Title: NCU05850 – Rubredoxin-NAD(+) reductase, Neurospora crassa

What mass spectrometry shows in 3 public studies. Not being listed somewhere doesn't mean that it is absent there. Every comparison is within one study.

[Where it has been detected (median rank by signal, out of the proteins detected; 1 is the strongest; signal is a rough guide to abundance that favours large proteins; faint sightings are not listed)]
- conidia | rank 100 of 3600 (1 study)
- mycelium | rank 400 of 3600 (1 study)
- cultured cells | rank 890 of 3200 (2 studies, 440 to 1300)